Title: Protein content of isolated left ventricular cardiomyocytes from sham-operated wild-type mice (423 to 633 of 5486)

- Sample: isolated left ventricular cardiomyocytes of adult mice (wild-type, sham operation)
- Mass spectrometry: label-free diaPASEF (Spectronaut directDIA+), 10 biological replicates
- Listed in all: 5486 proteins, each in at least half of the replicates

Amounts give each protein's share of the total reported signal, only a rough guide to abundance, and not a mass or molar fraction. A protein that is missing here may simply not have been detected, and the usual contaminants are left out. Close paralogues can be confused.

Bsg (Basigin) [P18572]: 0.025%; Dync1h1 (Cytoplasmic dynein 1 heavy chain 1) [Q9JHU4]: 0.025%; Cpt1a (Carnitine O-palmitoyltransferase 1, liver isoform) [P97742]: 0.025%; Myoz2 (Myozenin-2) [Q9JJW5]: 0.025%; Cacna2d1 (Voltage-dependent calcium channel subunit alpha-2/delta-1) [O08532]: 0.025%; Gpx4 (Phospholipid hydroperoxide glutathione peroxidase GPX4) [O70325]: 0.025%; Dpysl2 (Dihydropyrimidinase-related protein 2) [O08553]: 0.025%; Rpl7a (Large ribosomal subunit protein eL8) [P12970]: 0.025%; Pdk2 ([Pyruvate dehydrogenase (acetyl-transferring)] kinase isozyme 2, mitochondrial) [Q9JK42]: 0.024%; Myl4 (Myosin light chain 4) [P09541]: 0.024%; Rps2 (Small ribosomal subunit protein uS5) [P25444]: 0.024%; Pdia3 (Protein disulfide-isomerase A3) [P27773]: 0.024%; Hnrnpa2b1 (Heterogeneous nuclear ribonucleoproteins A2/B1) [O88569]: 0.024%; Slc8a1 (Sodium/calcium exchanger 1) [G3X9J1]: 0.024%; Abhd11 (sn-1-specific diacylglycerol lipase ABHD11) [Q8K4F5]: 0.024%; Poldip2 (Polymerase delta-interacting protein 2) [Q91VA6]: 0.024%; Tuba1b (Tubulin alpha-1B chain) [P05213]: 0.024%; Ak2 (Adenylate kinase 2, mitochondrial) [Q9WTP6]: 0.024%; Micos13 (MICOS complex subunit MIC13) [Q8R404]: 0.023%; Maob (Amine oxidase [flavin-containing] B) [Q8BW75]: 0.023%; Itih2 (Inter-alpha-trypsin inhibitor heavy chain H2) [Q61703]: 0.023%; Slc25a42 (Mitochondrial coenzyme A transporter SLC25A42) [Q8R0Y8]: 0.023%; Taco1 (Translational activator of cytochrome c oxidase 1) [Q8K0Z7]: 0.023%.
Sqor (Sulfide:quinone oxidoreductase, mitochondrial) [Q9R112]: 0.023%; Gja1 (Gap junction alpha-1 protein) [P23242]: 0.023%; Plec (Plectin) [Q9QXS1]: 0.023%; Timm44 (Mitochondrial import inner membrane translocase subunit TIM44) [O35857]: 0.023%; Calr (Calreticulin) [P14211]: 0.023%; Rpl35 (Large ribosomal subunit protein uL29) [Q6ZWV7]: 0.023%; Fahd2a (Oxaloacetate tautomerase Fahd2a, mitochondrial) [Q3TC72]: 0.023%; Efhb (EF-hand domain-containing family member B) [Q8CDU5]: 0.023%; Jup (Junction plakoglobin) [Q02257]: 0.023%; Acad11 (Acyl-CoA dehydrogenase family member 11) [Q80XL6]: 0.023%; Chmp1a (Charged multivesicular body protein 1a) [Q921W0]: 0.023%; Acot9 (Acyl-coenzyme A thioesterase 9, mitochondrial) [Q9R0X4]: 0.023%; Tmem109 (Voltage-gated monoatomic cation channel TMEM109) [Q3UBX0]: 0.022%; Col6a2 (Collagen alpha-2(VI) chain) [Q02788]: 0.022%; Atad3a (ATPase family AAA domain-containing protein 3A) [Q925I1]: 0.022%; C7 (Complement component C7) [D3YXF5]: 0.022%; Dnaja3 (DnaJ homolog subfamily A member 3, mitochondrial) [Q99M87]: 0.022%; Rac1 (Ras-related C3 botulinum toxin substrate 1) [P63001]: 0.022%; Anxa6 (Annexin A6) [P14824]: 0.022%; Mtatp6 (ATP synthase F(0) complex subunit a) [P00848]: 0.022%; H2ac21 (Histone H2A type 2-B) [Q64522]: 0.022%; Rpl15 (Large ribosomal subunit protein eL15) [Q9CZM2]: 0.022%; Cd47 (Leukocyte surface antigen CD47) [Q61735]: 0.022%.
Acp2 (Lysosomal acid phosphatase) [P24638]: 0.022%; Atad1 (Outer mitochondrial transmembrane helix translocase) [Q9D5T0]: 0.022%; Ndufaf3 (NADH dehydrogenase [ubiquinone] 1 alpha subcomplex assembly factor 3) [Q9JKL4]: 0.022%; Fech (Ferrochelatase, mitochondrial) [P22315]: 0.022%; Gnas (Guanine nucleotide-binding protein G(s) subunit alpha isoforms short) [P63094]: 0.022%; Capza1 (F-actin-capping protein subunit alpha) [Q5RKN9]: 0.022%; Pcx (Pyruvate carboxylase) [E9QPD7]: 0.022%; Ndufa7 (NADH dehydrogenase [ubiquinone] 1 alpha subcomplex subunit 7) [Q9Z1P6]: 0.022%; Nfu1 (NFU1 iron-sulfur cluster scaffold homolog, mitochondrial) [Q9QZ23]: 0.022%; Ndufb1 (NADH dehydrogenase [ubiquinone] 1 beta subcomplex subunit 1) [P0DN34]: 0.021%; Bckdha (2-oxoisovalerate dehydrogenase subunit alpha) [Q3U3J1]: 0.021%; Psmb1 (Proteasome subunit beta type-1) [O09061]: 0.021%; Rps14 (Small ribosomal subunit protein uS11) [P62264]: 0.021%; Rps5 (Small ribosomal subunit protein uS7) [P97461]: 0.021%; Rab10 (Ras-related protein Rab-10) [P61027]: 0.021%; Gcdh (Glutaryl-CoA dehydrogenase, mitochondrial) [Q60759]: 0.021%; Pdpr (Pyruvate dehydrogenase phosphatase regulatory subunit, mitochondrial) [Q7TSQ8]: 0.021%; Rps13 (Small ribosomal subunit protein uS15) [P62301]: 0.021%; Rpl26 (Large ribosomal subunit protein uL24) [P61255]: 0.021%; Rpl24 (Large ribosomal subunit protein eL24) [Q8BP67]: 0.021%; Rpl18a (Large ribosomal subunit protein eL20) [P62717]: 0.021%; Mgll (Monoglyceride lipase) [O35678]: 0.021%; Tubb5 (Tubulin beta-5 chain) [P99024]: 0.021%.
Atpif1 (ATP synthase F1 subunit epsilon) [E9PV44]: 0.021%; Cfl1 (Cofilin-1) [P18760]: 0.02%; Atp5pf (ATP synthase peripheral stalk subunit F6, mitochondrial) [P97450]: 0.02%; Agpat3 (1-acyl-sn-glycerol-3-phosphate acyltransferase gamma) [Q9D517]: 0.02%; Ywhag (14-3-3 protein gamma) [P61982]: 0.02%; Lama4 (Laminin subunit alpha-4) [P97927]: 0.02%; Rps6 (Small ribosomal subunit protein eS6) [P62754]: 0.02%; Arl6ip5 (PRA1 family protein 3) [Q8R5J9]: 0.02%; Rpl11 (Large ribosomal subunit protein uL5) [Q9CXW4]: 0.02%; Aldh1b1 (Aldehyde dehydrogenase X, mitochondrial) [Q9CZS1]: 0.02%; Rps23 (Small ribosomal subunit protein uS12) [P62267]: 0.02%; Rpl30 (Large ribosomal subunit protein eL30) [P62889]: 0.02%; Tmx2 (Thioredoxin-related transmembrane protein 2) [Q9D710]: 0.02%; Tmod1 (Tropomodulin-1) [P49813]: 0.02%; Pkp2 (Plakophilin-2) [Q9CQ73]: 0.02%; Aoc3 (Amine oxidase [copper-containing] 3) [O70423]: 0.02%; Itgb1 (Integrin beta-1) [P09055]: 0.02%; Fam210a (Protein FAM210A) [Q8BGY7]: 0.02%; Ran (GTP-binding nuclear protein Ran) [P62827]: 0.02%; Ywhae (14-3-3 protein epsilon) [P62259]: 0.02%; Adhfe1 (Hydroxyacid-oxoacid transhydrogenase, mitochondrial) [Q8R0N6]: 0.02%; Pgm2l1 (Glucose 1,6-bisphosphate synthase) [Q8CAA7]: 0.02%; Hspa12b (Heat shock 70 kDa protein 12B) [Q9CZJ2]: 0.02%.
Hmgcl (Hydroxymethylglutaryl-CoA lyase, mitochondrial) [P38060]: 0.02%; Bcat2 (Branched-chain-amino-acid aminotransferase, mitochondrial) [O35855]: 0.02%; Cat (Catalase) [P24270]: 0.02%; Nit2 (Omega-amidase NIT2) [Q9JHW2]: 0.019%; Ephx1 (Epoxide hydrolase 1) [Q9D379]: 0.019%; Thbs1 (Thrombospondin-1) [P35441]: 0.019%; Rpl18 (Large ribosomal subunit protein eL18) [P35980]: 0.019%; Tmem70 (Transmembrane protein 70, mitochondrial) [Q921N7]: 0.019%; Lpl (Lipoprotein lipase) [P11152]: 0.019%; Nbeal1 (Neurobeachin like 1) [E9PYP2]: 0.019%; Sirt5 (NAD-dependent protein deacylase sirtuin-5, mitochondrial) [Q8K2C6]: 0.019%; Slc2a4 (Solute carrier family 2, facilitated glucose transporter member 4) [P14142]: 0.019%; Mfn1 (Mitofusin-1) [Q811U4]: 0.019%; Hspb1 (Heat shock protein beta-1) [P14602]: 0.019%; Acot7 (Cytosolic acyl coenzyme A thioester hydrolase) [Q91V12]: 0.019%; Tmem65 (Transmembrane protein 65) [Q4VAE3]: 0.019%; Sgcg (Gamma-sarcoglycan) [P82348]: 0.019%; Clpp (ATP-dependent Clp protease proteolytic subunit, mitochondrial) [O88696]: 0.019%; Coq6 (Ubiquinone biosynthesis monooxygenase COQ6, mitochondrial) [Q8R1S0]: 0.019%; F5 (Coagulation factor V) [O88783]: 0.019%; Rps15a (Small ribosomal subunit protein uS8) [P62245]: 0.019%; Rpn1 (Dolichyl-diphosphooligosaccharide--protein glycosyltransferase subunit 1) [Q91YQ5]: 0.019%; Rpl35a (Large ribosomal subunit protein eL33) [O55142]: 0.019%.
Nebl (Nebulette) [B7ZCI2]: 0.019%; Popdc2 (Popeye domain-containing protein 2) [Q9ES82]: 0.019%; Naxe (NAD(P)H-hydrate epimerase) [Q8K4Z3]: 0.019%; Slc4a1 (Band 3 anion transport protein) [P04919]: 0.019%; Crip2 (Cysteine-rich protein 2) [Q9DCT8]: 0.019%; Hnrnpu (Heterogeneous nuclear ribonucleoprotein U) [Q8VEK3]: 0.019%; Rps11 (Small ribosomal subunit protein uS17) [P62281]: 0.019%; Hp1bp3 (Heterochromatin protein 1-binding protein 3) [Q3TEA8]: 0.019%; Ndufs5 (NADH dehydrogenase [ubiquinone] iron-sulfur protein 5) [Q99LY9]: 0.018%; Cpne3 (Copine-3) [Q8BT60]: 0.018%; Ppa2 (Inorganic pyrophosphatase 2, mitochondrial) [Q91VM9]: 0.018%; Pzp (Pregnancy zone protein) [Q61838]: 0.018%; Ak1 (Adenylate kinase isoenzyme 1) [Q9R0Y5]: 0.018%; Hba-a1 (Alpha globin 1) [Q91VB8]: 0.018%; Spryd4 (SPRY domain-containing protein 4) [Q91WK1]: 0.018%; Mrps30 (Large ribosomal subunit protein mL65) [Q9D0G0]: 0.018%; Cyb5a (Cytochrome b5) [P56395]: 0.018%; Fundc2 (FUN14 domain-containing protein 2) [Q9D6K8]: 0.018%; Msra (Mitochondrial peptide methionine sulfoxide reductase) [Q9D6Y7]: 0.018%; Col4a2 (Collagen alpha-2(IV) chain) [P08122]: 0.018%; Smim26 (Gene model 561, (NCBI)) [Q3V460]: 0.018%; Timm50 (Mitochondrial import inner membrane translocase subunit TIM50) [Q9D880]: 0.018%; Pfkm (ATP-dependent 6-phosphofructokinase, muscle type) [P47857]: 0.018%.
Acta1 (Actin, alpha skeletal muscle) [P68134]: 0.018%; Rpl27 (Large ribosomal subunit protein eL27) [P61358]: 0.018%; Mtarc2 (Mitochondrial amidoxime reducing component 2) [Q922Q1]: 0.018%; Rab2a (Ras-related protein Rab-2A) [P53994]: 0.018%; Ssbp1 (Single-stranded DNA-binding protein) [Q8R2K3]: 0.018%; Pygb (Glycogen phosphorylase, brain form) [Q8CI94]: 0.018%; Rpl5 (Large ribosomal subunit protein uL18) [P47962]: 0.018%; Dhrs7c (Dehydrogenase/reductase SDR family member 7C) [Q8CHS7]: 0.018%; Slc25a31 (ADP/ATP translocase 4) [Q3V132]: 0.018%; Sacm1l (Phosphatidylinositol-3-phosphatase SAC1) [Q9EP69]: 0.018%; Pgm1 (Phosphoglucomutase-1) [Q9D0F9]: 0.017%; Ephx2 (Bifunctional epoxide hydrolase 2) [P34914]: 0.017%; Prxl2b (Prostamide/prostaglandin F synthase) [Q9DB60]: 0.017%; Csl (Citrate synthase) [Q80X68]: 0.017%; Pklr (Pyruvate kinase) [E9Q509]: 0.017%; Rpl10 (Large ribosomal subunit protein uL16) [Q6ZWV3]: 0.017%; Rpl12 (Large ribosomal subunit protein uL11) [P35979]: 0.017%; Cyb5r3 (NADH-cytochrome b5 reductase 3) [Q9DCN2]: 0.017%; Tln1 (Talin-1) [P26039]: 0.017%; Myh9 (Myosin-9) [Q8VDD5]: 0.017%; Macrod1 (ADP-ribose glycohydrolase MACROD1) [Q922B1]: 0.017%; Myadm (Myeloid-associated differentiation marker) [O35682]: 0.017%; Ehd3 (EH domain-containing protein 3) [Q9QXY6]: 0.017%.
Mtx2 (Metaxin-2) [O88441]: 0.017%; Acsl6 (Long-chain-fatty-acid--CoA ligase 6) [Q91WC3]: 0.017%; Dcn (Decorin) [P28654]: 0.017%; Glod4 (Glyoxalase domain-containing protein 4) [Q9CPV4]: 0.017%; Ddost (Dolichyl-diphosphooligosaccharide--protein glycosyltransferase 48 kDa subunit) [O54734]: 0.017%; Gpd2 (Glycerol-3-phosphate dehydrogenase, mitochondrial) [Q64521]: 0.017%; H2az1/H2az2 (Histone H2A.Z) [P0C0S6]: 0.017%; Ehd1 (EH domain-containing protein 1) [Q9WVK4]: 0.016%; Rps28 (Small ribosomal subunit protein eS28) [P62858]: 0.016%; Flnb (Filamin-B) [Q80X90]: 0.016%; Tecr (very-long-chain enoyl-CoA reductase) [A0A5F8MQC8]: 0.016%; Nme2 (Nucleoside diphosphate kinase B) [Q01768]: 0.016%; Mmaa (Methylmalonic aciduria type A homolog, mitochondrial) [Q8C7H1]: 0.016%; Abcb10 (ATP-binding cassette sub-family B member 10, mitochondrial) [Q9JI39]: 0.016%; Ptges2 (Prostaglandin E synthase 2) [Q8BWM0]: 0.016%; Tmem126a (Transmembrane protein 126A) [Q9D8Y1]: 0.016%; Lmnb2 (Lamin-B2) [P21619]: 0.016%; Rps19 (Small ribosomal subunit protein eS19) [Q9CZX8]: 0.016%; Rps3a (Small ribosomal subunit protein eS1) [P97351]: 0.016%; Arhgdia (Rho GDP-dissociation inhibitor 1) [Q99PT1]: 0.016%; Nlrx1 (NLR family member X1) [Q3TL44]: 0.016%; Xdh (Xanthine dehydrogenase/oxidase) [Q00519]: 0.016%; Gng12 (Guanine nucleotide-binding protein G(I)/G(S)/G(O) subunit gamma-12) [Q9DAS9]: 0.016%.
Fitm1 (Fat storage-inducing transmembrane protein 1) [Q91V79]: 0.016%; Pebp1 (Phosphatidylethanolamine-binding protein 1) [P70296]: 0.016%; Macroh2a1 (Core histone macro-H2A.1) [Q9QZQ8]: 0.016%; Rab14 (Ras-related protein Rab-14) [Q91V41]: 0.016%; Pitrm1 (Presequence protease, mitochondrial) [Q8K411]: 0.016%; Rpl34 (Large ribosomal subunit protein eL34) [Q9D1R9]: 0.016%; Mipep (Mitochondrial intermediate peptidase) [A6H611]: 0.016%; Eppk1 (Epiplakin) [Q8R0W0]: 0.016%; Rps25 (Small ribosomal subunit protein eS25) [P62852]: 0.016%; Tpm4 (Tropomyosin alpha-4 chain) [Q6IRU2]: 0.016%; Abcb7 (Iron-sulfur clusters transporter ABCB7, mitochondrial) [Q61102]: 0.015%; Grpel1 (GrpE protein homolog 1, mitochondrial) [Q99LP6]: 0.015%; Fis1 (Mitochondrial fission 1 protein) [Q9CQ92]: 0.015%; Nt5dc3 (5'-nucleotidase domain-containing protein 3) [Q3UHB1]: 0.015%; Mrpl9 (Large ribosomal subunit protein bL9m) [Q99N94]: 0.015%; Rpl10a (Ribosomal protein) [A0A3B2WBL1]: 0.015%; Tmem11 (Transmembrane protein 11, mitochondrial) [Q8BK08]: 0.015%; Tmem143 (Transmembrane protein 143) [Q8VD26]: 0.015%; Rpl3 (Large ribosomal subunit protein uL3) [P27659]: 0.015%; Ptma (Prothymosin alpha) [P26350]: 0.015%; Apobec2 (C->U-editing enzyme APOBEC-2) [Q9WV35]: 0.015%; Rala (Ras-related protein Ral-A) [P63321]: 0.015%; Ric1 (Guanine nucleotide exchange factor subunit RIC1) [Q69ZJ7]: 0.015%.
Gstm2 (Glutathione S-transferase Mu 2) [P15626]: 0.015%; Dsc2 (Desmocollin-2) [P55292]: 0.015%; Cavin2 (Caveolae-associated protein 2) [Q63918]: 0.015%; Tbrg4 (FAST kinase domain-containing protein 4) [Q91YM4]: 0.015%.